Sus scrofa RAB15, member RAS onco family (RAB15) [F1SA57]

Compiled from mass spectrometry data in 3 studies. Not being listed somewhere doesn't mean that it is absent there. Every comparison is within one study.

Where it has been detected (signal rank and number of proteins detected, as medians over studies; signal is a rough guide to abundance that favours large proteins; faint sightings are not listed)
  pancreas	#150 of 6000 (1 study)
  caudate nucleus	#2800 of 5100 (1 study)

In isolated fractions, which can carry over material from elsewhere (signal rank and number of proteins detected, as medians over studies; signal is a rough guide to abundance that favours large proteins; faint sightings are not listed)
  liver, cytosol	#370 of 1300 (1 study)